# Homo sapiens NAV1, Neuron navigator 1 (entries 1 to 291 of 583)

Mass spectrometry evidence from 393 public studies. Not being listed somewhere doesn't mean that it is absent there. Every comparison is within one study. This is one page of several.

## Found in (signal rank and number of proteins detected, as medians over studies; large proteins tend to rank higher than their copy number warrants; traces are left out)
- iPSC-derived cortical neurons  no. 400 of 4600 (1 study)
- iPSC-derived neural cells  no. 560 of 8300 (1 study)
- induced neurons  no. 620 of 5900 (5 studies, 220 to 2200)
- embryoid bodies  no. 710 of 7200 (1 study)
- CuFi-5 cells  no. 560 of 3700 (1 study)
- foreskin fibroblasts  no. 880 of 7200 (1 study)
- fibroblasts (Homo sapiens with Murine respirovirus)  no. 890 of 7300 (1 study)
- bone marrow mesenchymal stem cells  no. 780 of 5500 (2 studies, 330 to 1200)
- mesenchymal stem cells  no. 920 of 6900 (2 studies, 920 to 930)
- iPSC-derived neuronal cells  no. 1000 of 7600 (1 study)
- osteoblasts  no. 990 of 7100 (1 study)
- NALM-6 cells  no. 1100 of 8100 (1 study)
- MRC-5 cells  no. 1000 of 5900 (1 study)
- TT cells  no. 1200 of 8100 (1 study)
- hippocampal graft (Homo sapiens with Mus musculus)  no. 1200 of 7600 (1 study)
- fibroblasts (Homo sapiens with human cytomegalovirus)  no. 1100 of 6600 (1 study)
- kidney tubular epithelial cells  no. 1400 of 9200 (1 study)
- mesangial cells  no. 1300 of 6800 (1 study)
- D283 Med cells  no. 1600 of 9600 (1 study)
- soleus muscle  no. 1200 of 5800 (1 study)
- osteosarcoma cells  no. 1400 of 7100 (1 study)
- prefrontal cortex  no. 1500 of 8500 (1 study)
- MRC-5 cells (Homo sapiens with Simian adenovirus Y25 with Severe acute respiratory syndrome coronavirus 2)  no. 1300 of 5900 (1 study)
- MEL202 R625G-DEG cells  no. 1500 of 7900 (1 study)
- 1BR3-hTERT cells  no. 1400 of 7400 (1 study)
- urothelial cells  no. 1500 of 7500 (1 study)
- urothelial cells (Homo sapiens with BK polyomavirus)  no. 1500 of 7500 (1 study)
- BT-549 cells  no. 1500 of 7200 (2 studies, 1000 to 2000)
- cortical organoids  no. 1200 of 4900 (3 studies, 450 to 2400)
- neural stem cell spheroids  no. 990 of 2600 (1 study)
- NB1 cells  no. 1800 of 8300 (2 studies, 330 to 3200)
- MDA-MB-468 cells  no. 2000 of 11000 (1 study)
- A-498 cells  no. 1700 of 7400 (1 study)
- pluripotent stem cell-derived neurons  no. 1300 of 4100 (1 study)
- lung microvascular endothelial cells  no. 1300 of 4600 (1 study)
- iPSC-derived neurons  no. 1600 of 6800 (6 studies, 380 to 2800)
- COR-L24 cells  no. 1900 of 8500 (1 study)
- iPSC-derived astrocytes (Homo sapiens with JC polyomavirus)  no. 1800 of 7600 (1 study)
- 1321N1 cells  no. 2200 of 11000 (1 study)
- OKF6/TERT1 cells  no. 1400 of 4100 (1 study)
- hCMEC/D3 cells  no. 1600 of 5500 (2 studies, 1200 to 2000)
- midbrain organoids  no. 1400 of 4400 (2 studies, 1400 to 1500)
- NCI-H1568 cells  no. 1900 of 7200 (1 study)
- embryonic stem cells  no. 2000 of 8000 (4 studies, 1000 to 3100)
- LM2 cells  no. 1900 of 7400 (1 study)
- HFFF2 cells (Homo sapiens with Human betaherpesvirus 5)  no. 1800 of 6800 (1 study)
- dentate gyrus  no. 1600 of 4900 (1 study)
- renal proximal tubular epithelial cells  no. 2000 of 7500 (1 study)
- bronchial epithelial cells  no. 1700 of 5500 (1 study)
- giant cell tumor of bone cells  no. 1900 of 7000 (1 study)
- renal proximal tubular epithelial cells (Homo sapiens with BK polyomavirus)  no. 2000 of 7500 (1 study)
- ARPE-19 cells  no. 1900 of 6600 (2 studies, 700 to 3000)
- HFFF-TERT fibroblasts (Homo sapiens with human cytomegalovirus)  no. 1800 of 5800 (1 study)
- pancreatic neuroendocrine neoplasm  no. 2000 of 7000 (1 study)
- iPSC-derived cardiomyocytes  no. 1800 of 6000 (7 studies, 750 to 4100)
- brain organoids (Homo sapiens with Oropouche virus)  no. 1700 of 5200 (1 study)
- heart left ventricle  no. 1700 of 5300 (2 studies, 1300 to 2200)
- pericytes (Homo sapiens with Severe acute respiratory syndrome coronavirus 2)  no. 1900 of 6500 (1 study)
- HFFF2 cells  no. 2000 of 6700 (1 study)
- pericytes (Homo sapiens with Human immunodeficiency virus 1 with Severe acute respiratory syndrome coronavirus 2)  no. 2000 of 6500 (1 study)
- umbilical vein endothelial cells  no. 1900 of 6200 (2 studies, 1400 to 2500)
- iPSC-derived microglia  no. 2000 of 6500 (1 study)
- aortic smooth muscle cells  no. 1800 of 5300 (1 study)
- HT-1080 cells  no. 2400 of 8500 (2 studies, 2200 to 2500)
- tumor pericytes  no. 1900 of 5600 (1 study)
- pericytes  no. 2100 of 6500 (1 study)
- hTERT RPE-1 cells  no. 2200 of 7100 (3 studies, 870 to 3400)
- bronchial epithelial cells (Homo sapiens with Severe acute respiratory syndrome-related coronavirus)  no. 1900 of 5400 (1 study)
- neural stem cells  no. 2400 of 8400 (2 studies, 1000 to 3800)
- bronchial epithelial cells (Homo sapiens with Severe acute respiratory syndrome coronavirus 2)  no. 1900 of 5400 (1 study)
- NT2-D1 cells  no. 1800 of 4800 (1 study)
- MD55A3 cells  no. 2300 of 7700 (1 study)
- pleura  no. 2000 of 5500 (1 study)
- cardiac organoids  no. 2000 of 5200 (2 studies, 1900 to 2100)
- valve interstitial cells  no. 2400 of 7600 (1 study)
- cancer-associated fibroblasts  no. 2300 of 6700 (2 studies, 1000 to 3500)
- iPSC-derived retinal pigment epithelium  no. 2400 of 7600 (1 study)
- induced pluripotent stem cells  no. 2500 of 7700 (14 studies, middle half 1600 to 3500)
- synovial membrane  no. 2300 of 7000 (1 study)
- colon cancer cells  no. 2200 of 6100 (1 study)
- lentoid bodies  no. 2700 of 8700 (1 study)
- brain  no. 2200 of 5700 (2 studies, 1900 to 2400)
- SaOS-2 cells  no. 2400 of 7000 (1 study)
- SET-2 cells  no. 2200 of 5900 (1 study)
- iPSC-derived astrocytes  no. 2400 of 6900 (3 studies, 120 to 2600)
- HFFF-TERT fibroblasts (Homo sapiens with Human betaherpesvirus 5)  no. 2400 of 7000 (2 studies, 2100 to 2700)
- RPE1 cells  no. 2100 of 5100 (2 studies, 1800 to 2400)
- coronary artery smooth muscle cells  no. 1800 of 3700 (2 studies, 1500 to 2000)
- iPSC-derived cardiac cells  no. 2400 of 6800 (1 study)
- MEG-01 cells  no. 2600 of 7400 (1 study)
- GSC456 glioblastoma stem cells  no. 2500 of 7000 (1 study)
- mammary xenograft tumor (Homo sapiens with Mus musculus)  no. 2700 of 8100 (1 study)
- Hs 578T cells  no. 2300 of 5600 (2 studies, 2100 to 2500)
- cholangiocytes  no. 2700 of 7500 (1 study)
- adipocytes  no. 1700 of 3000 (1 study)
- SUM159PT cells  no. 2400 of 6000 (4 studies, 840 to 3800)
- stem cell-derived cerebral organoids  no. 2300 of 5600 (1 study)
- visceral adipose tissue  no. 1500 of 2300 (1 study)
- BJ-5ta cells  no. 2600 of 6400 (1 study)
- SK-BR-3 cells  no. 2400 of 5700 (2 studies, 1700 to 3200)
- N/TERT keratinocytes  no. 2300 of 4700 (1 study)
- Purkinje cells  no. 1900 of 3400 (1 study)
- differentiated neural progenitor cells  no. 2600 of 5900 (1 study)
- placenta barrier model  no. 2800 of 7000 (1 study)
- hepatic stellate cells  no. 2700 of 6400 (1 study)
- cerebral organoids  no. 2800 of 6800 (5 studies, 2600 to 3400)
- KYSE-270 cells  no. 3100 of 8300 (1 study)
- perirhinal cortex  no. 2400 of 4900 (1 study)
- glioblastoma  no. 3200 of 8300 (2 studies, 2500 to 3800)
- KCNR cells  no. 3200 of 8700 (1 study)
- neural progenitor cells  no. 3000 of 7500 (2 studies)
- K029A cells  no. 2800 of 6600 (1 study)
- cerebral cortex  no. 2600 of 5600 (1 study)
- organotypic epidermis  no. 2900 of 6700 (1 study)
- CHME3 cells  no. 2200 of 3800 (1 study)
- aortic endothelial cells  no. 2800 of 6100 (2 studies, 1400 to 4200)
- Huh7 cells  no. 3400 of 9000 (2 studies, 2300 to 4500)
- cultured breast cell line  no. 3000 of 6900 (1 study)
- TIG-3 cells  no. 2900 of 6700 (1 study)
- iPSC-derived cardioids  no. 2400 of 4600 (1 study)
- white matter  no. 3000 of 6900 (1 study)
- Mast97 cells  no. 3400 of 8700 (1 study)
- iPSC-derived dopaminergic neurons  no. 3400 of 8800 (1 study)
- SNU-387 cells  no. 2900 of 6300 (2 studies, 2100 to 3800)
- SK-MEL-28 cells  no. 3900 of 11000 (1 study)
- MAST109 cells  no. 3500 of 8700 (1 study)
- CA1 region of hippocampus  no. 2700 of 5300 (1 study)
- dermal microvascular endothelial cells  no. 3000 of 6500 (1 study)
- lung tumor  no. 3000 of 6600 (2 studies, 1500 to 4600)
- frontal lobe  no. 2000 of 2900 (1 study)
- tumor  no. 3000 of 6200 (1 study)
- MM.1S cells  no. 3000 of 6500 (2 studies, 2800 to 3200)
- meibomian gland carcinoma cells  no. 2300 of 3800 (1 study)
- blood outgrowth endothelial cells  no. 3500 of 8300 (1 study)
- A549 cells  no. 3300 of 7500 (6 studies, 2200 to 5800)
- head and neck squamous cell carcinoma tumor  no. 3700 of 9200 (1 study)
- NCI-H660 cells  no. 3700 of 9500 (1 study)
- hippocampus  no. 2500 of 4200 (3 studies, 2300 to 2800)
- synovial fibroblasts  no. 2500 of 4100 (2 studies, 1200 to 3800)
- AC16 cells (Homo sapiens with Severe acute respiratory syndrome coronavirus 2)  no. 2600 of 4400 (1 study)
- cardiac microtissue  no. 2200 of 3300 (1 study)
- HaCaT cells  no. 3600 of 8400 (3 studies, 2800 to 4800)
- skin fibroblasts  no. 2500 of 4100 (5 studies, 1300 to 3100)
- fibroblasts  no. 3200 of 6800 (3 studies, 910 to 4200)
- A549-hACE2 cells  no. 3200 of 6700 (1 study)
- BT-20 cells  no. 3600 of 8100 (1 study)
- DKFZ-BT40 cells  no. 3000 of 5600 (1 study)
- RPTEC/TERT1 cells  no. 2500 of 4000 (1 study)
- trophectoderm-like cells  no. 3700 of 8600 (1 study)
- medulloblastoma tumor  no. 3700 of 8300 (1 study)
- A549-hACE2 cells (Homo sapiens with Severe acute respiratory syndrome coronavirus 2)  no. 3300 of 6700 (1 study)
- brain microvascular endothelial cells  no. 3300 of 6500 (2 studies, 3000 to 3600)
- lung endothelial cells  no. 3800 of 8500 (1 study)
- kidney endothelial cells  no. 3800 of 8500 (1 study)
- endothelial colony forming cells  no. 3700 of 8300 (1 study)
- LS180 cells  no. 4300 of 11000 (1 study)
- mature monocyte-derived dendritic cells  no. 2500 of 3800 (1 study)
- DAOY cells  no. 3200 of 5900 (2 studies, 2400 to 3900)
- RKO cells  no. 3500 of 7000 (1 study)
- iPSC-derived myoblasts  no. 3100 of 5700 (1 study)
- A375 cells  no. 3700 of 8100 (3 studies, 1900 to 5500)
- telencephalic organoids  no. 3200 of 5900 (1 study)
- low-grade serous ovarian carcinoma cell lines  no. 3100 of 5500 (1 study)
- NCI-H1975 cells  no. 3700 of 7900 (1 study)
- MDA-MB-231 cells  no. 3500 of 7000 (7 studies, 1500 to 5600)
- brain endothelial cells  no. 3900 of 8500 (1 study)
- iPSC-derived endothelial cells  no. 3500 of 6700 (1 study)
- liver sinusoidal endothelial cells  no. 3500 of 6800 (1 study)
- cancer cell lines  no. 3500 of 6600 (1 study)
- dermal fibroblasts  no. 3300 of 5900 (5 studies, 2200 to 4000)
- keratinocytes  no. 2900 of 4600 (2 studies, 2700 to 3100)
- SK-N-BE(2) cells (Homo sapiens with Human alphaherpesvirus 3)  no. 3200 of 5600 (1 study)
- DKFZ-BT66 cells  no. 3200 of 5700 (1 study)
- lung  no. 4200 of 9800 (2 studies, 4100 to 4400)
- anterior lens capsule  no. 3200 of 5500 (1 study)
- stem cell-derived cardiomyocyte aggregates  no. 2700 of 4000 (1 study)
- breast tumor  no. 3200 of 5400 (2 studies, 2600 to 3800)
- AML cells  no. 3600 of 6600 (1 study)
- HCT116 cells  no. 3800 of 7300 (8 studies, middle half 2900 to 4400)
- KBM-7 cells  no. 3800 of 7500 (1 study)
- cardiac endothelial cells  no. 4100 of 8400 (1 study)
- granulosa cells  no. 3000 of 4600 (1 study)
- K562 cells  no. 3700 of 7100 (11 studies, middle half 2800 to 4000)
- H4 cells  no. 3200 of 5100 (1 study)
- HaCaT cells (Homo sapiens with Human alphaherpesvirus 1)  no. 3600 of 6600 (1 study)
- N/TERT-1 keratinocytes  no. 3700 of 6900 (1 study)
- entorhinal cortex  no. 3100 of 4800 (1 study)
- SH-SY5Y cells  no. 4100 of 8400 (7 studies, 1200 to 6600)
- OECM-1 cells  no. 3700 of 6700 (1 study)
- U-87 MG cells  no. 3900 of 7400 (1 study)
- Ewing sarcoma cells  no. 3900 of 7300 (1 study)
- liver endothelial cells  no. 4200 of 8400 (1 study)
- A549-ACE2 cells (Homo sapiens with Severe acute respiratory syndrome coronavirus 2)  no. 3700 of 6300 (1 study)
- medulloblastoma  no. 4100 of 7700 (2 studies, 3600 to 4600)
- pancreatic tumor  no. 4200 of 8200 (2 studies, 3900 to 4600)
- neurons  no. 3600 of 5800 (1 study)
- HEK293T cells  no. 4100 of 7600 (11 studies, middle half 3100 to 4900)
- AC16 cells  no. 3800 of 6500 (2 studies, 3600 to 4100)
- HUVEC  no. 3900 of 6500 (5 studies, 2100 to 4700)
- Panc-1 cells  no. 3900 of 6600 (3 studies, 1000 to 5300)
- retinal pigment epithelium  no. 4000 of 7100 (1 study)
- pancreatic islets  no. 4000 of 6900 (1 study)
- MCF-7 cells  no. 4000 of 6900 (3 studies, 3800 to 5600)
- double-positive cells  no. 3700 of 5800 (1 study)
- Calu-3 cells (Homo sapiens with Severe acute respiratory syndrome coronavirus 2)  no. 4200 of 7400 (1 study)
- AMO-1 cells  no. 3500 of 5300 (1 study)
- HFF-1 cells  no. 4200 of 7200 (2 studies, 3300 to 5000)
- LNCaP cells  no. 4000 of 6500 (2 studies, 3400 to 4600)
- bone marrow mesenchymal stromal cells  no. 3800 of 5800 (1 study)
- SK-N-BE(2) cells  no. 4000 of 6600 (2 studies, 3200 to 4800)
- HT-29 cells  no. 4300 of 7500 (1 study)
- HMC3 cells  no. 4500 of 8100 (2 studies, 3900 to 5000)
- GAMG cells  no. 4300 of 7400 (1 study)
- iPSC-derived macrophages  no. 4800 of 9100 (1 study)
- BE(2)-C cells  no. 4400 of 7400 (1 study)
- bone marrow plasma cells  no. 3900 of 5900 (1 study)
- A549-ACE2 cells  no. 4000 of 6300 (1 study)
- cultured adipocytes  no. 4000 of 6000 (1 study)
- SCaBER cells  no. 3800 of 5400 (1 study)
- HAP1 cells  no. 4400 of 7400 (6 studies, 1700 to 5300)
- HEK293 Flp-In cells  no. 4700 of 8400 (1 study)
- CD34+ hematopoietic stem/progenitor cells  no. 4300 of 7000 (1 study)
- MFM223 and MDA-MB-231 cells  no. 4400 of 6900 (1 study)
- 2-cell embryo  no. 4100 of 6100 (1 study)
- T47D cells  no. 4400 of 6900 (1 study)
- HEK293 cells  no. 4500 of 7200 (11 studies, middle half 3800 to 4900)
- BLM cells  no. 4800 of 7700 (1 study)
- U2OS cells  no. 5100 of 8700 (2 studies, 3800 to 6300)
- SNU-C5 cells (Homo sapiens with Escherichia coli)  no. 5200 of 9100 (1 study)
- SNU-C5 cells  no. 4900 of 8000 (1 study)
- articular chondrocytes  no. 4700 of 7200 (1 study)
- HepG2 cells  no. 5000 of 8200 (1 study)
- WM239A cells  no. 4700 of 7200 (1 study)
- Flp-In T-REx 293 cells  no. 5100 of 8300 (1 study)
- MCF10A cells  no. 4900 of 7400 (3 studies, 2300 to 4900)
- SK-MEL-147 cells  no. 5200 of 8000 (1 study)
- HMy2.C1R cells  no. 5100 of 7700 (1 study)
- NCI-H929 cells  no. 5800 of 8500 (1 study)
- prostate cancer cells  no. 6100 of 9600 (1 study)
- T-REx-293 cells  no. 6000 of 8900 (1 study)
- A549 cells (Homo sapiens with Influenza A virus)  no. 6000 of 8600 (1 study)
- Merkel cell carcinoma xenograft tumor (Homo sapiens with Mus musculus)  no. 6900 of 11000 (1 study)

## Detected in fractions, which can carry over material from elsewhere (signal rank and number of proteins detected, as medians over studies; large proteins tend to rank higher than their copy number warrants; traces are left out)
- T47D cells, mitochondria  no. 100 of 2100 (1 study)
- MCF-12F cells, mitochondria  no. 260 of 2100 (1 study)
- MDA-MB-231 cells, mitochondria  no. 300 of 2100 (1 study)
- fibroblasts, organelles  no. 660 of 6700 (1 study)
- fibroblasts, organelles (Homo sapiens with Murine respirovirus)  no. 670 of 6700 (1 study)
- fibroblasts, cytosol (Homo sapiens with Murine respirovirus)  no. 980 of 5900 (1 study)
- fibroblasts, cytosol  no. 1000 of 6100 (1 study)
- angular gyrus, sarkosyl-insoluble fraction  no. 1300 of 7500 (1 study)
- iPSC-derived motor neurons, synaptosomes  no. 960 of 3300 (1 study)
- LS1034 cells, culture medium  no. 1400 of 5700 (1 study)
- fibroblasts, nucleus  no. 1600 of 6600 (1 study)
- fibroblasts, nucleus (Homo sapiens with Murine respirovirus)  no. 1600 of 6600 (1 study)
- glioblastoma cells, mitochondria-associated membranes  no. 2000 of 7500 (1 study)

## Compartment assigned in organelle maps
- nucleus (UniProt gives cytoplasm and cytoskeleton)  U2OS cells
- microtubule cytoskeleton  HEK293 cells
- nucleus/chromatin (UniProt gives cytoplasm and cytoskeleton)  U2OS cells
- cytosol, including cytoskeleton  U251 cells
- ribosome  SGBS adipocytes

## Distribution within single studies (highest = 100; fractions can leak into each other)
- soft tissue cancer cell lines 100, thyroid cancer cells 77, prostate cancer cell lines 67, central nervous system cancer cell lines 64, down to liver cancer cell lines 24
- HCC70 cells 100, BT-549 cells 90, SK-BR-3 cells 77, HCC1937 cells 68, down to MCF7 cells 28
- MDA-MB-157 cells 100, BT-20 cells 39, SUM149PT cells 38, HCC38 cells 21, down to T47D cells 15
- BT-549 cells 100, MDA-MB-468 cells 60, HCC1599 cells 55, HCC1937 cells 49, down to SUM185PE cells 33
- induced pluripotent stem cells 100, RKO cells 29, HT-29 cells 17
- RPMI-7951 cells 100, SK-MEL-1 cells 44, SK-MEL-3 cells 36, A375 cells 35, down to G-361 cells 18
- SUP-B15 cells 100, RCH-ACV cells 87, COG-LL-402h cells 81, MHH-CALL-4 cells 80, down to CCRF-SB cells 9
- RCH-ACV cells 100, SUP-B15 cells 86, HAL-01 cells 52, TMD5 cells 51, down to Kasumi-9 cells 16
- TT cells 100, COR-L24 cells 57, KYSE-270 cells 26, SU.86.86 cells 2
- RPE1 cells 100, HCT116 cells 42, HEK293T cells 32, U2OS cells 27
- SNU-387 cells 100, SNU-182 cells 65, HLF cells 49, PH5CH hepatocytes 30, down to PLC/PRF/5 cells 2
- NCI-H1975 cells 100, BLM cells 50, K562 cells 45, SK-MEL-147 cells 40, down to A431 cells 9
- SNU-387 cells 100, SNU-182 cells 65, PH5CH-LTm cells 64, HLF cells 49, down to PLC/PRF/5 cells 2
- GIN8 cells membranes 100, GIN28 cells membranes 39
- K562 cells 100, NOMO-1 cells 24, MOLM-16 cells 17

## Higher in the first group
- 22Rv1 prostate cancer cells vs benign RWPE-1 cells, both in MEM, in human 22Rv1 prostate cancer cells vs human RWPE-1 benign prostate epithelial cells: quantified only in 22Rv1 (n=3)
- osteogenic induction for 14 days vs growth medium (day 0), mock control cells, in human ASC/TERT1 adipose-derived mesenchymal stem cells carrying an empty vector: 1.9x (n=3)
- BT-549 triple-negative breast cancer cells vs non-tumorigenic MCF-10A cells, in human BT-549 breast cancer cells vs human MCF-10A breast epithelial cells: 2.1x (n=9)
- 14 days of differentiation (PBS) vs undifferentiated, in human neural stem cells differentiated in culture for 14 days vs human neural stem cells in culture: 1.7x (n=3)
- invasive carcinoma vs FOXJ1-negative epithelium, in laser-microdissected epithelial cells from human fallopian tube lesions and high-grade serous carcinoma: 3.6x (n=6)
- ATP5F1B knockout vs wild type, in human HEK293 cells: 1.7x (n=3)
- MG132 (from 2 h after infection) vs no MG132, in vaccinia virus infection at 12 h, in human HFFF-TERT fibroblasts: 1.5x (n=3)
- replicative senescent vs proliferative, in NP-40-soluble fraction of human IMR90 lung fibroblasts: 2x (n=4)
- serum starvation (0.01% FBS, 1 day) vs complete medium, in proliferative early-passage human IMR90 lung fibroblasts: 1.6x (n=3)
- Ngn2-induced neurons (18 days) vs hiPSCs, in human hiPSC-derived Ngn2-induced neurons vs human hiPSCs: 2.3x (n=2)
- day 8 vs day 0 of neuronal differentiation, in H9 human embryonic stem cells differentiating into induced neurons by NGN2 induction: 1.7x (n=2)
- day 10 vs day 0 of neuronal differentiation, in H9 human embryonic stem cells differentiating into induced neurons by NGN2 induction: 2.2x (n=2)
- day 12 vs day 0 of neuronal differentiation, in H9 human embryonic stem cells differentiating into induced neurons by NGN2 induction: 2.8x (n=2)
- day 60 vs day 5 of maturation, wild type, in human iPSC-derived cardiomyocytes: 6.5x (n=3)
- day 60 vs day 5 of maturation, cTnC D65A mutant, in human iPSC-derived cardiomyocytes: 4.6x (n=3)
- day 10 of neuronal differentiation vs undifferentiated iPSCs, in human KOLF2.1J iPSCs differentiated into neurons in culture: 1.8x (n=5)